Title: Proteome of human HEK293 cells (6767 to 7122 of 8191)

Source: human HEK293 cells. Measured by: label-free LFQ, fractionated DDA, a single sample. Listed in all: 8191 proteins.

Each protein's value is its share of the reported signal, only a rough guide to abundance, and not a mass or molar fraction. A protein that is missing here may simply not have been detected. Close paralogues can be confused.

rank	gene	name	abundance (ppm)
6767	KANK2	KN motif and ankyrin repeat domain-containing protein 2	2.4
6768	ABTB3	Ankyrin repeat- and BTB/POZ domain-containing protein 3	2.4
6769	ARSA	Arylsulfatase A	2.4
6770	LPIN3	Phosphatidate phosphatase LPIN3	2.4
6771	PDCD7	Programmed cell death protein 7	2.4
6772	LONRF2	LON peptidase N-terminal domain and RING finger protein 2	2.4
6773	DSTYK	Dual serine/threonine and tyrosine protein kinase	2.4
6774	RNF11	RING finger protein 11	2.4
6775	B4GALT3	Beta-1,4-galactosyltransferase 3	2.4
6776	MUL1	Mitochondrial ubiquitin ligase activator of NFKB 1	2.4
6777	RNF149	E3 ubiquitin-protein ligase RNF149	2.4
6778	MARVELD1	MARVEL domain-containing protein 1	2.4
6779	ZNF277	Zinc finger protein 277	2.4
6780	SHB	SH2 domain-containing adapter protein B	2.4
6781	MYH16	Putative uncharacterized protein MYH16	2.4
6782	DAPK1	Death-associated protein kinase 1	2.4
6783	ZSCAN29	Zinc finger and SCAN domain-containing protein 29	2.4
6784	IRAK4	Interleukin-1 receptor-associated kinase 4	2.4
6785	FBXO45	F-box/SPRY domain-containing protein 1	2.4
6786	ZNF8	Zinc finger protein 8	2.4
6787	ZKSCAN4	Zinc finger protein with KRAB and SCAN domains 4	2.4
6788	DTWD1	tRNA-uridine aminocarboxypropyltransferase 1	2.4
6789	GRN	Progranulin	2.4
6790	TMEM120B	Transmembrane protein 120B	2.4
6791	KIAA1958	Uncharacterized protein KIAA1958	2.4
6792	FAM185A	Protein FAM185A	2.4
6793	SLC39A11	Zinc transporter ZIP11	2.4
6794	VCPKMT	Protein N-lysine methyltransferase METTL21D	2.4
6795	C6orf120	UPF0669 protein C6orf120	2.4
6796	GGACT	Gamma-glutamylaminecyclotransferase	2.3
6797	DTX2	Probable E3 ubiquitin-protein ligase DTX2	2.3
6798	ILRUN	Protein ILRUN	2.3
6799	DPH3	Diphthamide biosynthesis protein 3	2.3
6800	C2orf69	Mitochondrial protein C2orf69	2.3
6801	CD46	Membrane cofactor protein	2.3
6802	MED13	Mediator of RNA polymerase II transcription subunit 13	2.3
6803	ULBP2/RAET1G/RAET1L	UL16-binding protein 2	2.3
6804	THUMPD2	U6 snRNA (guanine-N(2))-methyltransferase THUMPD2	2.3
6805	AP1AR	AP-1 complex-associated regulatory protein	2.3
6806	DKFZp686M09125	Uncharacterized protein DKFZp686M09125	2.3
6807	ADGRB1	Adhesion G protein-coupled receptor B1	2.3
6808	HPSE	Heparanase	2.3
6809	NUDT6	Nucleoside diphosphate-linked moiety X motif 6	2.3
6810	KLF5	Krueppel-like factor 5	2.3
6811	SZT2	KICSTOR complex protein SZT2	2.3
6812	SURF1	Surfeit locus protein 1	2.3
6813	TMUB2	Transmembrane and ubiquitin-like domain-containing protein 2	2.3
6814	POC5	Centrosomal protein POC5	2.3
6815	GCHFR	GTP cyclohydrolase 1 feedback regulatory protein	2.3
6816	PSRC1	Proline/serine-rich coiled-coil protein 1	2.3
6817	B4E1P2	cDNA FLJ59223, highly similar to C-Rel proto-oncogene protein	2.3
6818	NOS1AP	Carboxyl-terminal PDZ ligand of neuronal nitric oxide synthase protein	2.3
6819	MMP24OS	Protein MMP24OS	2.3
6820	POP5	Ribonuclease P/MRP protein subunit POP5	2.3
6821	ZNF280D	Zinc finger protein 280D	2.3
6822	KRIT1	Krev interaction trapped protein 1	2.3
6823	CCDC32	Coiled-coil domain-containing protein 32	2.3
6824	CAMKMT	Calmodulin-lysine N-methyltransferase	2.3
6825	ARHGAP26	Rho GTPase-activating protein 26	2.3
6826	TMEM161B	Transmembrane protein 161B	2.3
6827	SP2	Transcription factor Sp2	2.3
6828	RAB6B	Ras-related protein Rab-6B	2.3
6829	MED10	Mediator of RNA polymerase II transcription subunit 10	2.3
6830	PEX6	Peroxisomal ATPase PEX6	2.3
6831	FAM171A2	Protein FAM171A2	2.3
6832	STS	Steryl-sulfatase	2.3
6833	SPIRE1	Protein spire homolog 1	2.3
6834	KIAA1549	UPF0606 protein KIAA1549	2.3
6835	GNG2	Guanine nucleotide-binding protein G(I)/G(S)/G(O) subunit gamma-2	2.3
6836	OGFRL1	Opioid growth factor receptor-like protein 1	2.3
6837	CKM	Creatine kinase M-type	2.3
6838	RAPGEF1	Rap guanine nucleotide exchange factor 1	2.2
6839	OSBPL5	Oxysterol-binding protein-related protein 5	2.2
6840	TLN2	Talin-2	2.2
6841	KANSL1	KAT8 regulatory NSL complex subunit 1	2.2
6842	PRAME	Melanoma antigen preferentially expressed in tumors	2.2
6843	PPP3CC	Serine/threonine-protein phosphatase 2B catalytic subunit gamma isoform	2.2
6844	B7Z286	SH3 and PX domain-containing protein 2B	2.2
6845	CLUAP1	Clusterin-associated protein 1	2.2
6846	MNX1	Motor neuron and pancreas homeobox protein 1	2.2
6847	PHF20L1	PHD finger protein 20-like protein 1	2.2
6848	MED7	Mediator of RNA polymerase II transcription subunit 7	2.2
6849	PIGW	Glucosaminyl-phosphatidylinositol-acyltransferase PIGW	2.2
6850	PECR	Peroxisomal trans-2-enoyl-CoA reductase	2.2
6851	RSPRY1	RING finger and SPRY domain-containing protein 1	2.2
6852	FRMD6	FERM domain-containing protein 6	2.2
6853	SDSL	Serine dehydratase-like	2.2
6854	TAFAZZIN	Tafazzin	2.2
6855	TOR2A	Torsin-2A	2.2
6856	DEPTOR	DEP domain-containing mTOR-interacting protein	2.2
6857	GRIP1	Glutamate receptor-interacting protein 1	2.2
6858	FOXJ2	Forkhead box protein J2	2.2
6859	PRELID3B	PRELI domain containing protein 3B	2.2
6860	PLEKHA7	Pleckstrin homology domain-containing family A member 7	2.2
6861	CRTC1	CREB-regulated transcription coactivator 1	2.2
6862	AP5S1	AP-5 complex subunit sigma-1	2.2
6863	PTPRU	Receptor-type tyrosine-protein phosphatase U	2.2
6864	ARSB	Arylsulfatase B	2.2
6865	SLC31A1	High affinity copper uptake protein 1	2.2
6866	CDIN1	CDAN1-interacting nuclease 1	2.2
6867	GPR37	Prosaposin receptor GPR37	2.2
6868	VPS54	Vacuolar protein sorting-associated protein 54	2.2
6869	SUGCT	Succinyl-CoA:glutarate CoA-transferase	2.2
6870	PRXL2A	Peroxiredoxin-like 2A	2.2
6871	RHBDD1	Rhomboid-related protein 4	2.2
6872	RNF10	E3 ubiquitin-protein ligase RNF10	2.2
6873	GGNBP2	Gametogenetin-binding protein 2	2.2
6874	TRIM14	Tripartite motif-containing protein 14	2.2
6875	HOXA11	Homeobox protein Hox-A11	2.2
6876	SNX13	Sorting nexin-13	2.2
6877	ZC3H10	Zinc finger CCCH domain-containing protein 10	2.2
6878	TMEM68	DGAT1/2-independent enzyme synthesizing storage lipids	2.2
6879	SPOP	Speckle-type POZ protein	2.2
6880	C14orf119	Uncharacterized protein C14orf119	2.2
6881	MAGED4	Melanoma-associated antigen D4	2.2
6882	SUPT20H	Transcription factor SPT20 homolog	2.2
6883	JCAD	Junctional cadherin 5-associated protein	2.2
6884	PIAS2	E3 SUMO-protein ligase PIAS2	2.2
6885	TBC1D1	TBC1 domain family member 1	2.2
6886	ATP1A3	Sodium/potassium-transporting ATPase subunit alpha-3	2.2
6887	FAM193B	Protein FAM193B	2.2
6888	B4DI29	cDNA FLJ60553, highly similar to G/T mismatch-specific thymine DNA glycosylase	2.2
6889	CDR2L	Cerebellar degeneration-related protein 2-like	2.2
6890	B4DET1	DNA-directed RNA polymerase	2.1
6891	TMEM9B	Transmembrane protein 9B	2.1
6892	CMTM4	CKLF-like MARVEL transmembrane domain-containing protein 4	2.1
6893	DTNB	Dystrobrevin beta	2.1
6894	ATP8A1	Phospholipid-transporting ATPase IA	2.1
6895	CAV2	Caveolin-2	2.1
6896	ABCC5	ATP-binding cassette sub-family C member 5	2.1
6897	TENT2	Poly(A) RNA polymerase GLD2	2.1
6898	HOXC4	Homeobox protein Hox-C4	2.1
6899	FBXO44	F-box protein 44	2.1
6900	ANK1	Ankyrin-1	2.1
6901	FAM117B	Protein FAM117B	2.1
6902	CRYL1	Lambda-crystallin homolog	2.1
6903	LIAT1	Protein LIAT1	2.1
6904	UMAD1	UBAP1-MVB12-associated (UMA)-domain containing protein 1	2.1
6905	TACC2	Transforming acidic coiled-coil containing protein 2	2.1
6906	TAF11	Transcription initiation factor TFIID subunit 11	2.1
6907	SLC2A8	Solute carrier family 2, facilitated glucose transporter member 8	2.1
6908	SLC25A36	Solute carrier family 25 member 36	2.1
6909	TMEM59	Transmembrane protein 59	2.1
6910	MRNIP	MRN complex-interacting protein	2.1
6911	ATRN	Attractin	2.1
6912	ZFHX3	Zinc finger homeobox protein 3	2.1
6913	RND3	Rho-related GTP-binding protein RhoE	2.1
6914	MED26	Mediator of RNA polymerase II transcription subunit 26	2.1
6915	PPM1L	Protein phosphatase 1L	2.1
6916	B7Z532	60 kDa heat shock protein, mitochondrial	2.1
6917	PACS2	Phosphofurin acidic cluster sorting protein 2	2.1
6918	CLTCL1	Clathrin heavy chain 2	2.1
6919	NAV2	Neuron navigator 2	2.1
6920	NSMAF	Protein FAN	2.1
6921	CPE	Carboxypeptidase E	2.1
6922	SLC16A10	Monocarboxylate transporter 10	2.1
6923	SIX5	Homeobox protein SIX5	2.1
6924	DGUOK	Deoxyguanosine kinase, mitochondrial	2.1
6925	ANGEL1	Protein angel homolog 1	2.1
6926	DAAM1	Disheveled-associated activator of morphogenesis 1	2.1
6927	RGPD1/RGPD2	RANBP2-like and GRIP domain-containing protein 1	2.1
6928	YIPF2	Protein YIPF2	2.1
6929	TRAPPC2/TRAPPC2B	Trafficking protein particle complex subunit 2	2.1
6930	RBM18	Probable RNA-binding protein 18	2.1
6931	ARHGAP32	Rho GTPase-activating protein 32	2.1
6932	SUPT3H	Transcription initiation protein SPT3 homolog	2.1
6933	B4GALT7	Beta-1,4-galactosyltransferase 7	2.1
6934	REXO1	RNA exonuclease 1 homolog	2.1
6935	CTBS	Di-N-acetylchitobiase	2.1
6936	PTPRB	Receptor-type tyrosine-protein phosphatase beta	2.1
6937	BCDIN3D	RNA 5'-monophosphate methyltransferase	2.1
6938	SPICE1	Spindle and centriole-associated protein 1	2.1
6939	TMEM120A	Transmembrane protein 120A	2.1
6940	POLL	DNA polymerase lambda	2.1
6941	RAB39A	Ras-related protein Rab-39A	2.1
6942	MTRF1	Peptide chain release factor 1, mitochondrial	2.1
6943	COLGALT2	Procollagen galactosyltransferase 2	2
6944	SEPTIN5	Septin-5	2
6945	FAT1	Protocadherin Fat 1	2
6946	PDE3B	cGMP-inhibited 3',5'-cyclic phosphodiesterase 3B	2
6947	DMAC2	Distal membrane-arm assembly complex protein 2	2
6948	AMPH	Amphiphysin	2
6949	ATF6B	Cyclic AMP-dependent transcription factor ATF-6 beta	2
6950	PANK1	Pantothenate kinase 1	2
6951	MFHAS1	Malignant fibrous histiocytoma-amplified sequence 1	2
6952	MFSD8	Major facilitator superfamily domain-containing protein 8	2
6953	MBIP	MAP3K12-binding inhibitory protein 1	2
6954	EXTL2	Exostosin-like 2	2
6955	SLITRK5	SLIT and NTRK-like protein 5	2
6956	CENPI	Centromere protein I	2
6957	C15orf40	UPF0235 protein C15orf40	2
6958	MNT	Max-binding protein MNT	2
6959	STBD1	Starch-binding domain-containing protein 1	2
6960	KBTBD2	Kelch repeat and BTB domain-containing protein 2	2
6961	FIRRM	FIGNL1-interacting regulator of recombination and mitosis	2
6962	SIMC1	SUMO-interacting motif-containing protein 1	2
6963	ANAPC13	Anaphase-promoting complex subunit 13	2
6964	KIAA0753	Protein moonraker	2
6965	PHYKPL	5-phosphohydroxy-L-lysine phospho-lyase	2
6966	AEBP2	Zinc finger protein AEBP2	2
6967	PIK3CB	Phosphatidylinositol 4,5-bisphosphate 3-kinase catalytic subunit beta isoform	2
6968	BANP	Protein BANP	2
6969	MTFMT	Methionyl-tRNA formyltransferase, mitochondrial	2
6970	RALGPS2	Ras-specific guanine nucleotide-releasing factor RalGPS2	2
6971	ANKRD16	Ankyrin repeat domain-containing protein 16	2
6972	CTSH	Pro-cathepsin H	2
6973	AGRN	Agrin	2
6974	SEC11C	Signal peptidase complex catalytic subunit SEC11C	2
6975	PIGU	GPI-anchor transamidase component PIGU	2
6976	ZFP30	Zinc finger protein 30 homolog	2
6977	LHPP	Phospholysine phosphohistidine inorganic pyrophosphate phosphatase	2
6978	SDHAF3	Succinate dehydrogenase assembly factor 3, mitochondrial	2
6979	CC2D2A	Coiled-coil and C2 domain-containing protein 2A	2
6980	ARL10	ADP-ribosylation factor-like protein 10	2
6981	MCOLN1	Mucolipin-1	2
6982	RAB4B	Ras-related protein Rab-4B	1.9
6983	PPIP5K1	Inositol hexakisphosphate and diphosphoinositol-pentakisphosphate kinase 1	1.9
6984	COL9A3	Collagen alpha-3(IX) chain	1.9
6985	GCNT1	Beta-1,3-galactosyl-O-glycosyl-glycoprotein beta-1,6-N-acetylglucosaminyltransferase	1.9
6986	NATD1	Protein NATD1	1.9
6987	PHLPP1	PH domain leucine-rich repeat-containing protein phosphatase 1	1.9
6988	NEU3	Sialidase-3	1.9
6989	MTERF1	Transcription termination factor 1, mitochondrial	1.9
6990	PAG1	Phosphoprotein associated with glycosphingolipid-enriched microdomains 1	1.9
6991	SELENOM	Selenoprotein M	1.9
6992	RAB43	Ras-related protein Rab-43	1.9
6993	DEPDC5	GATOR1 complex protein DEPDC5	1.9
6994	NFKBIE	NF-kappa-B inhibitor epsilon	1.9
6995	PRXL2B	Prostamide/prostaglandin F synthase	1.9
6996	ZDBF2	DBF4-type zinc finger-containing protein 2	1.9
6997	FBXL8	F-box/LRR-repeat protein 8	1.9
6998	AP3S2	AP-3 complex subunit sigma-2	1.9
6999	ZNF747	Zinc finger protein 747	1.9
7000	PRKCE	Protein kinase C epsilon type	1.9
7001	EMB	Embigin	1.9
7002	GAS8	Dynein regulatory complex subunit 4	1.9
7003	IFNGR1	Interferon gamma receptor 1	1.9
7004	FAM98C	Protein FAM98C	1.9
7005	CCNDBP1	Cyclin-D1-binding protein 1	1.9
7006	LRIG2	Leucine-rich repeats and immunoglobulin-like domains protein 2	1.9
7007	ZC4H2	Zinc finger C4H2 domain-containing protein	1.9
7008	GMFG	Glia maturation factor gamma	1.9
7009	TMCO3	Transmembrane and coiled-coil domain-containing protein 3	1.9
7010	RIMKLB	Beta-citrylglutamate synthase B	1.9
7011	ERCC8	DNA excision repair protein ERCC-8	1.9
7012	KRT77	Keratin, type II cytoskeletal 1b	1.9
7013	RAP1GAP	Rap1 GTPase-activating protein 1	1.9
7014	B2R4A2	Cytochrome b-c1 complex subunit 7	1.9
7015	ANKRD10	Ankyrin repeat domain-containing protein 10	1.9
7016	BRSK2	Serine/threonine-protein kinase BRSK2	1.9
7017	PER1	Period circadian protein homolog 1	1.9
7018	AXIN1	Axin-1	1.9
7019	PIGX	GPI alpha-1,4-mannosyltransferase I, stabilizing subunit	1.9
7020	SLIT1	Slit homolog 1 protein	1.9
7021	DNAJC6	Auxilin	1.9
7022	LPGAT1	Acyl-CoA:lysophosphatidylglycerol acyltransferase 1	1.9
7023	FOXO1	Forkhead box protein O1	1.9
7024	CCDC167	Coiled-coil domain-containing protein 167	1.9
7025	CNST	Consortin	1.9
7026	CHMP4C	Charged multivesicular body protein 4c	1.8
7027	CALCOCO1	Calcium-binding and coiled-coil domain-containing protein 1	1.8
7028	AMOTL2	Angiomotin-like protein 2	1.8
7029	KBTBD8	Kelch repeat and BTB domain-containing protein 8	1.8
7030	PAFAH2	Platelet-activating factor acetylhydrolase 2, cytoplasmic	1.8
7031	DMPK	Myotonin-protein kinase	1.8
7032	A8K7A4	Methionine adenosyltransferase 2 subunit beta	1.8
7033	TCEAL1	Transcription elongation factor A protein-like 1	1.8
7034	KLF13	Krueppel-like factor 13	1.8
7035	FITM2	Acyl-coenzyme A diphosphatase FITM2	1.8
7036	MOB1B	MOB kinase activator 1B	1.8
7037	NEIL2	Endonuclease 8-like 2	1.8
7038	ANKRD49	Ankyrin repeat domain-containing protein 49	1.8
7039	STK11	Serine/threonine-protein kinase STK11	1.8
7040	C1orf226	Uncharacterized protein C1orf226	1.8
7041	FAM53C	Protein FAM53C	1.8
7042	ZNF385A	Zinc finger protein 385A	1.8
7043	MMAA	Methylmalonic aciduria type A protein, mitochondrial	1.8
7044	CHSY3	Chondroitin sulfate synthase 3	1.8
7045	RPGR	X-linked retinitis pigmentosa GTPase regulator	1.8
7046	DUS4L	tRNA-dihydrouridine(20a/20b) synthase [NAD(P)+]-like	1.8
7047	ALS2	Alsin	1.8
7048	OSCP1	Protein OSCP1	1.8
7049	C18orf21	UPF0711 protein C18orf21	1.8
7050	TRDMT1	tRNA (cytosine(38)-C(5))-methyltransferase	1.8
7051	AMER1	APC membrane recruitment protein 1	1.8
7052	PPP1R37	Protein phosphatase 1 regulatory subunit 37	1.8
7053	ARL13B	ADP-ribosylation factor-like protein 13B	1.8
7054	KCTD10	BTB/POZ domain-containing adapter for CUL3-mediated RhoA degradation protein 3	1.8
7055	COX18	Cytochrome c oxidase assembly protein COX18, mitochondrial	1.8
7056	GPBP1	Vasculin	1.8
7057	NFKBIL1	NF-kappa-B inhibitor-like protein 1	1.8
7058	KSR1	Kinase suppressor of Ras 1	1.8
7059	CDKN2AIPNL	CDKN2AIP N-terminal-like protein	1.8
7060	ZBTB1	Zinc finger and BTB domain-containing protein 1	1.8
7061	ZNF655	Zinc finger protein 655	1.8
7062	B7Z6I3	DNA ligase	1.8
7063	FANCE	Fanconi anemia group E protein	1.8
7064	GLI3	Transcriptional activator GLI3	1.8
7065	KLHDC10	Kelch domain-containing protein 10	1.8
7066	PEX13	Peroxisomal membrane protein PEX13	1.8
7067	AKAP5	A-kinase anchor protein 5	1.8
7068	ALAS1	5-aminolevulinate synthase, non-specific, mitochondrial	1.8
7069	MAFG	Transcription factor MafG	1.8
7070	CFAP418	Cilia- and flagella-associated protein 418	1.8
7071	CYTH1	Cytohesin-1	1.8
7072	CABLES1	CDK5 and ABL1 enzyme substrate 1	1.8
7073	ATP8B2	Phospholipid-transporting ATPase ID	1.8
7074	MICU1	Calcium uptake protein 1, mitochondrial	1.8
7075	RNFT1	E3 ubiquitin-protein ligase RNFT1	1.8
7076	LRRC14	Leucine-rich repeat-containing protein 14	1.8
7077	TEX30	Testis-expressed protein 30	1.8
7078	GINM1	Glycoprotein integral membrane protein 1	1.8
7079	GPRIN1	G protein-regulated inducer of neurite outgrowth 1	1.8
7080	TAF1B	TATA box-binding protein-associated factor RNA polymerase I subunit B	1.8
7081	TEPSIN	AP-4 complex accessory subunit Tepsin	1.8
7082	TRIM36	E3 ubiquitin-protein ligase TRIM36	1.8
7083	SNX25	Sorting nexin-25	1.8
7084	BTD	Biotinidase	1.8
7085	CEMIP2	Cell surface hyaluronidase CEMIP2	1.8
7086	SNAPC3	snRNA-activating protein complex subunit 3	1.8
7087	FUT8	Alpha-(1,6)-fucosyltransferase	1.8
7088	EDARADD	phosphopyruvate hydratase	1.8
7089	POLK	DNA polymerase kappa	1.8
7090	B4DG31	Plastin-3	1.8
7091	CERCAM	Inactive glycosyltransferase 25 family member 3	1.7
7092	TRAPPC9	Trafficking protein particle complex subunit 9	1.7
7093	CISD3	CDGSH iron-sulfur domain-containing protein 3, mitochondrial	1.7
7094	PCMTD2	Protein-L-isoaspartate O-methyltransferase domain-containing protein 2	1.7
7095	ZFP1	Zinc finger protein 1 homolog	1.7
7096	CDCA7L	Cell division cycle-associated 7-like protein	1.7
7097	MCM8	DNA helicase MCM8	1.7
7098	FBXL6	F-box/LRR-repeat protein 6	1.7
7099	SSX2IP	Afadin- and alpha-actinin-binding protein	1.7
7100	ZFAND3	AN1-type zinc finger protein 3	1.7
7101	HERPUD2	Homocysteine-responsive endoplasmic reticulum-resident ubiquitin-like domain member 2 protein	1.7
7102	LRRC42	Leucine-rich repeat-containing protein 42	1.7
7103	TRPT1	tRNA 2'-phosphotransferase 1	1.7
7104	ABRAXAS1	BRCA1-A complex subunit Abraxas 1	1.7
7105	PSTPIP2	Proline-serine-threonine phosphatase-interacting protein 2	1.7
7106	LEF1	Lymphoid enhancer-binding factor 1	1.7
7107	CHD9	Chromodomain-helicase-DNA-binding protein 9	1.7
7108	MTUS1	Microtubule-associated tumor suppressor 1	1.7
7109	ASB3	Ankyrin repeat and SOCS box protein 3	1.7
7110	ATXN7L3	Ataxin-7-like protein 3	1.7
7111	CELSR1	Cadherin EGF LAG seven-pass G-type receptor 1	1.7
7112	NPRL3	GATOR1 complex protein NPRL3	1.7
7113	PDSS1	All trans-polyprenyl-diphosphate synthase PDSS1	1.7
7114	NBR1	Next to BRCA1 gene 1 protein	1.7
7115	CDKN1B	Cyclin-dependent kinase inhibitor 1B	1.7
7116	CRABP1	Cellular retinoic acid-binding protein 1	1.7
7117	ORM2	Alpha-1-acid glycoprotein 2	1.7
7118	MRTFA	Myocardin-related transcription factor A	1.7
7119	PROSER2	Proline and serine-rich protein 2	1.7
7120	SEPSECS	O-phosphoseryl-tRNA(Sec) selenium transferase	1.7
7121	EPHA7	Ephrin type-A receptor 7	1.7
7122	PTPRS	Receptor-type tyrosine-protein phosphatase S	1.7